**BP3588 – Peptidase in Bordetella pertussis**

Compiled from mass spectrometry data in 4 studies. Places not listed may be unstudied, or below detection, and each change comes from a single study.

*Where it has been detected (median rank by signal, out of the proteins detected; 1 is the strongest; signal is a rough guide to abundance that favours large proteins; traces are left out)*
cultured cells	rank 880 of 1500 (3 studies, 840 to 1600)

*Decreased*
hfq deletion vs wild type, both in iron-replete medium [Bordetella pertussis Tohama I cultured in Steiner-Scholte medium]: quantified only in WT iron-replete (n=4)
iron-depleted vs iron-replete medium, wild type [Bordetella pertussis Tohama I cultured in Steiner-Scholte medium]: quantified only in WT iron-replete (n=4)